Protein abundance in whole cells of the cyanobacterium Synechocystis sp. PCC 6803 across a CO2 step-down (rows 1–345 of 2416)

Cells of the model cyanobacterium Synechocystis sp. PCC 6803 were grown under high CO2 and then shifted to low CO2. At low CO2, cyanobacteria strengthen their carbon-concentrating mechanism by inducing high-affinity bicarbonate and CO2 uptake systems that supply the carboxysomes, the protein-shelled compartments that hold Rubisco. Whole-cell protein from all conditions and time points is combined here into a single abundance ranking.

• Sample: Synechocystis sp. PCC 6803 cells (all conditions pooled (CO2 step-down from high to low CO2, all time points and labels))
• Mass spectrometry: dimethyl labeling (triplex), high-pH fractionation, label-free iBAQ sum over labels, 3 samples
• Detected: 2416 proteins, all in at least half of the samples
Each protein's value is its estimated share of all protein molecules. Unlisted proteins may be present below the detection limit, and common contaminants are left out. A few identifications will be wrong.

| symbol | name | abundance (%) |
| --- | --- | --- |
| cpcB | C-phycocyanin beta subunit | 4.5 |
| apcA | Allophycocyanin alpha chain | 4.5 |
| cpcA | C-phycocyanin alpha subunit | 4 |
| apcB | Allophycocyanin beta chain | 3.9 |
| cbbS | Ribulose bisphosphate carboxylase small subunit | 1.9 |
| cpcD | Phycobilisome 8.9 kDa linker polypeptide, phycocyanin-associated, rod | 1.6 |
| psaD | Photosystem I reaction center subunit II | 1.3 |
| rplL | Large ribosomal subunit protein bL12 | 1.2 |
| psaF | Photosystem I reaction center subunit III | 1.2 |
| psaE | Photosystem I reaction center subunit IV | 1.1 |
| psbU | Photosystem II extrinsic protein U | 0.95 |
| psaC | Photosystem I iron-sulfur center | 0.94 |
| psbH | Photosystem II reaction center protein H | 0.93 |
| psaL | Photosystem I reaction center subunit XI | 0.89 |
| cpcC1 | Phycobilisome 32.1 kDa linker polypeptide, phycocyanin-associated, rod 1 | 0.85 |
| petE | Plastocyanin | 0.85 |
| cpcG | Phycobilisome rod-core linker polypeptide CpcG | 0.8 |
| acpP | Acyl carrier protein | 0.8 |
| hup | DNA-binding protein HU | 0.79 |
| cpcC2 | Phycobilisome 32.1 kDa linker polypeptide, phycocyanin-associated, rod 2 | 0.76 |
| sll1621 | Peroxiredoxin sll1621 | 0.75 |
| ccmK1 | Carboxysome shell protein CcmK1 | 0.7 |
| sodB | Superoxide dismutase [Fe] | 0.64 |
| apcD | Allophycocyanin subunit alpha-B | 0.63 |
| slr0447 | periplasmic protein, ABC-type urea transport system substrate-binding protein | 0.59 |
| psbV | Photosystem II extrinsic protein V | 0.57 |
| glnB | Nitrogen regulatory protein P-II | 0.56 |
| slr1198 | antioxidant protein | 0.55 |
| psbQ | CyanoQ | 0.55 |
| groES | Co-chaperonin GroES | 0.53 |
| apcC | Phycobilisome 7.8 kDa linker polypeptide, allophycocyanin-associated, core | 0.53 |
| trxA | Thioredoxin | 0.52 |
| apcF | Allophycocyanin subunit beta-18 | 0.5 |
| sll0359 | Sll0359 protein | 0.49 |
| atpD | ATP synthase subunit beta | 0.48 |
| tuf | Elongation factor Tu | 0.48 |
| ccmK2 | Carboxysome shell protein CcmK2 | 0.47 |
| slr1841 | probable porin | 0.46 |
| slr1908 | probable porin | 0.44 |
| rpsR | Small ribosomal subunit protein bS18 | 0.43 |
| sll1106 | Sll1106 protein | 0.4 |
| nrtA | Nitrate/nitrite binding protein NrtA | 0.4 |
| psbO | Photosystem II extrinsic protein O | 0.39 |
| ssr1600 | similar to anti-sigma f factor antagonist | 0.38 |
| petC2 | Cytochrome b6-f complex iron-sulfur subunit 2 | 0.38 |
| ssr2998 | hypothetical protein | 0.38 |
| cbbL | Ribulose bisphosphate carboxylase large chain | 0.38 |
| sll1130 | unknown protein | 0.37 |
| sll0680 | phosphate-binding periplasmic protein precursor (PBP) | 0.36 |
| rpsI | Small ribosomal subunit protein uS9 | 0.36 |
| groEL1 | Chaperonin GroEL 1 | 0.36 |
| ssl3364 | CP12 polypeptide | 0.36 |
| ppa | Inorganic pyrophosphatase | 0.34 |
| atpA | ATP synthase subunit alpha | 0.33 |
| ssr1480 | putative RNA-binding protein | 0.32 |
| sll1873 | unknown protein | 0.32 |
| rpmC | Large ribosomal subunit protein uL29 | 0.32 |
| rplM | Large ribosomal subunit protein uL13 | 0.32 |
| sll1338 | unknown protein | 0.31 |
| psbC | Photosystem II CP43 reaction center protein | 0.31 |
| atpF | ATP synthase subunit b | 0.3 |
| ssr1528 | Ssr1528 protein | 0.3 |
| rplK | Large ribosomal subunit protein uL11 | 0.3 |
| fbaA | Fructose-bisphosphate aldolase class 2 | 0.29 |
| slr1846 | Uncharacterized monothiol glutaredoxin ycf64-like | 0.28 |
| rpsP | Small ribosomal subunit protein bS16 | 0.28 |
| apcE | Phycobiliprotein ApcE | 0.28 |
| psb27 | Photosystem II lipoprotein Psb27 | 0.27 |
| psbB | Photosystem II CP47 reaction center protein | 0.27 |
| psbD | Photosystem II D2 protein | 0.27 |
| ssl0467 | unknown protein | 0.27 |
| rpsS | Small ribosomal subunit protein uS19 | 0.27 |
| psb28 | Photosystem II reaction center Psb28 protein | 0.26 |
| sll1769 | Thylakoid protein sll1769 | 0.26 |
| atpF2 | ATP synthase subunit b' | 0.25 |
| slr1513 | Membrane-associated protein slr1513 | 0.25 |
| rplW | Large ribosomal subunit protein uL23 | 0.25 |
| rplI | Large ribosomal subunit protein bL9 | 0.25 |
| rpsT | Small ribosomal subunit protein bS20 | 0.24 |
| rplX | Large ribosomal subunit protein uL24 | 0.24 |
| groEL2 | Chaperonin GroEL 2 | 0.24 |
| slr1847 | Nucleoid-associated protein slr1847 | 0.24 |
| rplP | Large ribosomal subunit protein uL16 | 0.24 |
| slr1852 | unknown protein | 0.24 |
| rpsU | Small ribosomal subunit protein bS21 | 0.24 |
| mrgA | Protein MrgA | 0.23 |
| atpC | ATP synthase epsilon chain | 0.23 |
| ndk | Nucleoside diphosphate kinase | 0.23 |
| rplJ | Large ribosomal subunit protein uL10 | 0.23 |
| sll0588 | unknown protein | 0.23 |
| sll1694 | pilin polypeptide PilA1 | 0.23 |
| rplN | Large ribosomal subunit protein uL14 | 0.23 |
| slr1761 | FKBP-type peptidyl-prolyl cis-trans isomerase, periplasmic protein | 0.22 |
| atpH | ATP synthase subunit delta | 0.22 |
| slr2094 | D-fructose 1,6-bisphosphatase class 2/sedoheptulose 1,7-bisphosphatase | 0.22 |
| ssl0352 | Ssl0352 protein | 0.22 |
| rplE | Large ribosomal subunit protein uL5 | 0.22 |
| rplF | Large ribosomal subunit protein uL6 | 0.22 |
| psbA2/psbA1 | Photosystem II protein D1 2 | 0.21 |
| rplV | Large ribosomal subunit protein uL22 | 0.21 |
| rpsG | Small ribosomal subunit protein uS7 | 0.21 |
| slr1963 | Orange carotenoid-binding protein | 0.2 |
| rpmE | Large ribosomal subunit protein bL31 | 0.2 |
| sll1070 | transketolase | 0.2 |
| hpf | Ribosome hibernation promotion factor | 0.2 |
| bfrA | Bacterial ferritin | 0.2 |
| sll0822 | Sll0822 protein | 0.2 |
| petA | Cytochrome f | 0.2 |
| tsf | Elongation factor Ts | 0.2 |
| slr0821 | Putative sulfur carrier protein slr0821 | 0.2 |
| psaB | Photosystem I P700 chlorophyll a apoprotein A2 | 0.19 |
| slr2025 | Slr2025 protein | 0.19 |
| cmpA | Bicarbonate-binding protein CmpA | 0.19 |
| ssl2296 | Putative pterin-4-alpha-carbinolamine dehydratase | 0.19 |
| gap2 | Glyceraldehyde-3-phosphate dehydrogenase 2 | 0.18 |
| slr0729 | Thylakoid-associated protein slr0729 | 0.18 |
| cpcL | Photosystem I-associated linker protein CpcL | 0.18 |
| rpsJ | Small ribosomal subunit protein uS10 | 0.18 |
| rpsE | Small ribosomal subunit protein uS5 | 0.18 |
| slr1251 | Peptidyl-prolyl cis-trans isomerase slr1251 | 0.18 |
| ssr0692 | Ssr0692 protein | 0.18 |
| sll1785 | periplasmic protein, function unknown | 0.18 |
| lexA | Transcription regulator LexA | 0.18 |
| slr0476 | unknown protein | 0.18 |
| sll1307 | periplasmic protein, function unknown | 0.17 |
| rpsQ | Small ribosomal subunit protein uS17 | 0.17 |
| rplO | Large ribosomal subunit protein uL15 | 0.17 |
| rpsN | Small ribosomal subunit protein uS14 | 0.17 |
| slr0924 | periplasmic protein, function unknown | 0.17 |
| rpsM | Small ribosomal subunit protein uS13 | 0.17 |
| slr1780 | Ycf54-like protein | 0.17 |
| slr0172 | hypothetical protein | 0.17 |
| slr0923 | Probable small ribosomal subunit protein cS23 | 0.17 |
| rplA | Large ribosomal subunit protein uL1 | 0.17 |
| adk1 | Adenylate kinase 1 | 0.17 |
| rplY | Large ribosomal subunit protein bL25 | 0.16 |
| sll1665 | unknown protein | 0.16 |
| psbE | Cytochrome b559 subunit alpha | 0.16 |
| rplR | Large ribosomal subunit protein uL18 | 0.16 |
| rplS | Large ribosomal subunit protein bL19 | 0.16 |
| slr1160 | periplasmic protein, function unknown | 0.16 |
| pgk | Phosphoglycerate kinase | 0.16 |
| ssl2874 | Putative regulatory protein ssl2874 | 0.15 |
| rpsK | Small ribosomal subunit protein uS11 | 0.15 |
| glnA | Glutamine synthetase | 0.15 |
| bfrB | Bacterioferritin BfrB | 0.15 |
| rps1A | Small ribosomal subunit protein bS1A | 0.15 |
| prk | Phosphoribulokinase | 0.15 |
| ndhJ | NAD(P)H-quinone oxidoreductase subunit J | 0.15 |
| sll1762 | periplasmic protein, putative polar amino acid transport system substrate-binding protein | 0.14 |
| ssl1911 | glutamine synthetase inactivating factor IF7 | 0.14 |
| slr0244 | Slr0244 protein | 0.14 |
| rplQ | Large ribosomal subunit protein bL17 | 0.14 |
| psaA | Photosystem I P700 chlorophyll a apoprotein A1 | 0.14 |
| atpG | ATP synthase gamma chain | 0.14 |
| vipp1 | Membrane-associated protein Vipp1 | 0.14 |
| rpsO | Small ribosomal subunit protein uS15 | 0.13 |
| cynS | Cyanate hydratase | 0.13 |
| slr1859 | anti-sigma f factor antagonist | 0.13 |
| slr1406 | periplasmic protein, function unknown | 0.13 |
| petH | Ferredoxin--NADP reductase | 0.13 |
| rpsD | Small ribosomal subunit protein uS4 | 0.13 |
| grpE | Protein GrpE | 0.13 |
| slr1506 | Slr1506 protein | 0.13 |
| sll0654 | alkaline phosphatase | 0.13 |
| ndhM | NAD(P)H-quinone oxidoreductase subunit M | 0.13 |
| ssl0242 | Ssl0242 protein | 0.13 |
| ndhN | NAD(P)H-quinone oxidoreductase subunit N | 0.13 |
| slr0455 | Slr0455 protein | 0.12 |
| petB | Cytochrome b6 | 0.12 |
| rpsH | Small ribosomal subunit protein uS8 | 0.12 |
| rpsB | Small ribosomal subunit protein uS2 | 0.12 |
| slr0559 | periplasmic binding protein of ABC transporter for natural amino acids | 0.12 |
| frr | Ribosome-recycling factor | 0.12 |
| ahcY | Adenosylhomocysteinase | 0.12 |
| argG | Argininosuccinate synthase | 0.11 |
| clpP1 | ATP-dependent Clp protease proteolytic subunit 1 | 0.11 |
| slr0431 | Slr0431 protein | 0.11 |
| drgA | Protein DrgA | 0.11 |
| rpsF | Small ribosomal subunit protein bS6 | 0.11 |
| rpe | Ribulose-phosphate 3-epimerase | 0.11 |
| rpmA | Large ribosomal subunit protein bL27 | 0.11 |
| tpiA | Triosephosphate isomerase | 0.11 |
| rpiA | Ribose-5-phosphate isomerase A | 0.11 |
| fabG | 3-oxoacyl-[acyl-carrier-protein] reductase | 0.1 |
| hemL | Glutamate-1-semialdehyde 2,1-aminomutase | 0.1 |
| ilvD | Dihydroxy-acid dehydratase | 0.1 |
| gatC | Glutamyl-tRNA(Gln) amidotransferase subunit C | 0.1 |
| slr1266 | Slr1266 protein | 0.1 |
| petF | Ferredoxin-1 | 0.1 |
| rplU | Large ribosomal subunit protein bL21 | 0.099 |
| sll1837 | periplasmic protein, function unknown | 0.099 |
| ilvC | Ketol-acid reductoisomerase (NADP(+)) | 0.099 |
| slr0038 | Slr0038 protein | 0.098 |
| clpP3 | Probable ATP-dependent Clp protease proteolytic subunit 3 | 0.097 |
| slr2032 | hypothetical protein YCF23 | 0.097 |
| sll1735 | Uncharacterized protein sll1735 | 0.097 |
| gpx1 | Hydroperoxy fatty acid reductase gpx1 | 0.096 |
| rpsC | Small ribosomal subunit protein uS3 | 0.095 |
| sll1654 | Universal stress protein Sll1654 | 0.095 |
| slr0435 | biotin carboxyl carrier protein of acetyl-CoA carboxylase | 0.095 |
| rpoZ | DNA-directed RNA polymerase subunit omega | 0.095 |
| slr1751 | periplasmic carboxyl-terminal protease | 0.095 |
| infA | Translation initiation factor IF-1 | 0.094 |
| metK | S-adenosylmethionine synthase | 0.094 |
| ndhI | NAD(P)H-quinone oxidoreductase subunit I | 0.093 |
| sll0227 | Probable peptidyl-prolyl cis-trans isomerase sll0227 | 0.092 |
| ssb | Single-stranded DNA-binding protein 1 | 0.092 |
| folE | GTP cyclohydrolase 1 | 0.09 |
| sll1380 | periplasmic protein, function unknown | 0.09 |
| ndhO | NAD(P)H-quinone oxidoreductase subunit O | 0.09 |
| slr1277 | pilus assembly protein homologous to general secretion pathway protein D | 0.09 |
| rplT | Large ribosomal subunit protein bL20 | 0.089 |
| slr0058 | Slr0058 protein | 0.088 |
| psb34 | Photosystem II assembly protein Psb34 | 0.086 |
| slr1854 | unknown protein | 0.085 |
| rpmB | Large ribosomal subunit protein bL28 | 0.085 |
| sll1306 | periplasmic protein, function unknown | 0.085 |
| clpR | Putative ATP-dependent Clp protease proteolytic subunit-like | 0.084 |
| slr1273 | Slr1273 protein | 0.084 |
| slr0552 | Slr0552 protein | 0.083 |
| slr0151 | unknown protein | 0.082 |
| efp | Elongation factor P | 0.082 |
| sll0837 | periplasmic protein, function unknown | 0.082 |
| gpx2 | Hydroperoxy fatty acid reductase Gpx2 | 0.081 |
| rplD | Large ribosomal subunit protein uL4 | 0.081 |
| rpoA | DNA-directed RNA polymerase subunit alpha | 0.081 |
| ccmK4 | Carboxysome shell protein CcmK4 | 0.08 |
| dnaK2 | Chaperone protein DnaK2 | 0.079 |
| sll1559 | soluble hydrogenase 42 kD subunit | 0.078 |
| purE | N5-carboxyaminoimidazole ribonucleotide mutase | 0.078 |
| cysC | Probable adenylyl-sulfate kinase | 0.078 |
| ssr3122 | Uncharacterized protein ssr3122 | 0.078 |
| fabI | Enoyl-[acyl-carrier-protein] reductase [NADH] FabI | 0.078 |
| sll0272 | Sll0272 protein | 0.077 |
| sll0408 | Putative thylakoid lumen peptidyl-prolyl cis-trans isomerase sll0408 | 0.076 |
| sll0051 | Sll0051 protein | 0.076 |
| sll1182 | cytochrome b6-f complex alternative iron-sulfur subunit (Rieske iron sulfur protein) | 0.076 |
| rplC | Large ribosomal subunit protein uL3 | 0.075 |
| ribH | 6,7-dimethyl-8-ribityllumazine synthase | 0.075 |
| tig | Trigger factor | 0.074 |
| rplB | Large ribosomal subunit protein uL2 | 0.074 |
| sll0230 | UPF0045 protein sll0230 | 0.074 |
| slr0708 | periplasmic protein, function unknown | 0.074 |
| hemE | Uroporphyrinogen decarboxylase | 0.073 |
| feoB | Fe(2+) transporter FeoB | 0.072 |
| slr0483 | Slr0483 protein | 0.072 |
| slr2024 | two-component response regulator CheY subfamily | 0.072 |
| sll0293 | unknown protein | 0.071 |
| eno | Enolase | 0.071 |
| nusG | Transcription termination/antitermination protein NusG | 0.071 |
| hemF | Oxygen-dependent coproporphyrinogen-III oxidase | 0.071 |
| serA | D-3-phosphoglycerate dehydrogenase | 0.07 |
| slr1020 | sulfolipid biosynthesis protein SqdB | 0.068 |
| ssr2857 | mercuric transport protein periplasmic component precursor | 0.068 |
| sll1830 | unknown protein | 0.067 |
| sll0872 | unknown protein | 0.067 |
| slr2144 | periplasmic protein, function unknown | 0.067 |
| slr1034 | Thylakoid-associated single-stranded DNA-binding protein slr1034 | 0.067 |
| sll0020 | ATP-dependent Clp protease ATPase subunit | 0.067 |
| sll0470 | Sll0470 protein | 0.066 |
| slr1270 | periplasmic protein, function unknown | 0.065 |
| slr0420 | Slr0420 protein | 0.065 |
| sll0319 | periplasmic protein, function unknown | 0.064 |
| slr0013 | Slr0013 protein | 0.064 |
| sll0529 | Sll0529 protein | 0.064 |
| slr0149 | Slr0149 protein | 0.064 |
| sll1979 | Sll1979 protein | 0.063 |
| gcvH | Glycine cleavage system H protein | 0.062 |
| fusA | Elongation factor G 1 | 0.062 |
| sll0772 | Uncharacterized protein sll0772 | 0.062 |
| slr0193 | RNA-binding protein | 0.061 |
| thf1 | Protein Thf1 | 0.061 |
| rpsL | Small ribosomal subunit protein uS12 | 0.061 |
| sll1841 | pyruvate dehydrogenase dihydrolipoamide acetyltransferase component (E2) | 0.061 |
| ccmM | Carboxysome assembly protein CcmM | 0.061 |
| sll1426 | unknown protein | 0.061 |
| slr0695 | Slr0695 protein | 0.06 |
| slr1272 | probable porin | 0.059 |
| psbP | CyanoP | 0.059 |
| sll0172 | periplasmic protein, function unknown | 0.059 |
| ndhK1 | NAD(P)H-quinone oxidoreductase subunit K 1 | 0.059 |
| sll1089 | periplasmic protein, function unknown | 0.059 |
| slr1744 | N-acetylmuramoyl-L-alanine amidase, periplasmic protein | 0.059 |
| ilvH | Acetolactate synthase small subunit | 0.059 |
| futA2 | Iron uptake protein A2 | 0.059 |
| sll1825 | Aklaviketone reductase | 0.058 |
| pnp | Polyribonucleotide nucleotidyltransferase | 0.057 |
| slr1234 | Uncharacterized HIT-like protein slr1234 | 0.057 |
| sll1784 | periplasmic protein, function unknown | 0.057 |
| slr1722 | inosine-5-monophosphate dehydrogenase | 0.057 |
| dapL | LL-diaminopimelate aminotransferase | 0.057 |
| sll1536 | molybdopterin biosynthesis MoeB protein | 0.056 |
| slr6039 | Slr6039 protein | 0.056 |
| argS | Arginine--tRNA ligase | 0.056 |
| slr1600 | Slr1600 protein | 0.056 |
| sll1783 | Uncharacterized protein sll1783 | 0.056 |
| slr0001 | Slr0001 protein | 0.056 |
| ssl1972 | UPF0367 protein ssl1972 | 0.055 |
| slr0947 | response regulator for energy transfer from phycobilisomes to photosystems | 0.055 |
| ilvE | Probable branched-chain-amino-acid aminotransferase | 0.055 |
| slr1391 | unknown protein | 0.055 |
| sll1663 | phycocyanin alpha phycocyanobilin lyase related protein | 0.054 |
| hemC | Porphobilinogen deaminase | 0.054 |
| clpP2 | ATP-dependent Clp protease proteolytic subunit 2 | 0.054 |
| slr1926 | Slr1926 protein | 0.053 |
| sll0067 | glutathione S-transferase | 0.053 |
| ndhH | NAD(P)H-quinone oxidoreductase subunit H | 0.053 |
| sll1911 | Sll1911 protein | 0.053 |
| slr1619 | Slr1619 protein | 0.052 |
| slr0848 | Slr0848 protein | 0.052 |
| slr1205 | similar to chlorobenzene dioxygenase, ferredoxin component | 0.052 |
| slr2005 | periplasmic protein, function unknown | 0.051 |
| sll0320 | probable ribonuclease D | 0.051 |
| slr1828 | ferredoxin, petF-like protein | 0.051 |
| slr1590 | Slr1590 protein | 0.051 |
| slr0051 | periplasmic beta-type carbonic anhydrase | 0.051 |
| slr0233 | Thioredoxin-like protein slr0233 | 0.05 |
| ftrV | Ferredoxin-thioredoxin reductase, variable chain | 0.05 |
| sll1188 | Sll1188 protein | 0.05 |
| slr1150 | unknown protein | 0.05 |
| glyA | Serine hydroxymethyltransferase | 0.05 |
| petJ | Cytochrome c6 | 0.049 |
| slr0147 | Slr0147 protein | 0.049 |
| sll1390 | Sll1390 protein | 0.049 |
| slr1853 | carboxymuconolactone decarboxylase | 0.049 |
| slr1128 | Uncharacterized protein slr1128 | 0.049 |
| slr1276 | Slr1276 protein | 0.048 |
| gnd | 6-phosphogluconate dehydrogenase, decarboxylating | 0.048 |
| cpcT | Chromophore lyase CpcT/CpeT | 0.048 |
| ssl2595 | Ssl2595 protein | 0.048 |
| sll1483 | Protein sll1483 | 0.047 |
| por | Light-dependent protochlorophyllide reductase | 0.047 |
| sll5034 | Sll5034 protein | 0.047 |
| sll0042 | methyl-accepting chemotaxis protein for positive phototaxis | 0.047 |
| ssr1698 | Ssr1698 protein | 0.046 |
| ssl2781 | Ssl2781 protein | 0.046 |
| slr1624 | Slr1624 protein | 0.046 |
| slr1247 | phosphate-binding periplasmic protein precursor (PBP) | 0.045 |
| rpmI | Large ribosomal subunit protein bL35 | 0.045 |
| slr0709 | RutC family protein slr0709 | 0.045 |
| slr0073 | two-component sensor histidine kinase | 0.045 |
| ftsZ | Cell division protein FtsZ | 0.045 |
| sll0781 | Sll0781 protein | 0.045 |
| slr1227 | chloroplastic outer envelope membrane protein homolog | 0.045 |

The phycocyanin and allophycocyanin subunits lead the list. They are followed by the Rubisco small subunit, the phycobilisome linker CpcD and photosystem I subunits, as expected for a photosynthetic cell. Carboxysome shell proteins CcmK1 and CcmK2 rank high. So do periplasmic substrate-binding proteins for urea, nitrate and phosphate uptake. Values are molar shares of total protein pooled over all conditions, so they do not show changes with CO2.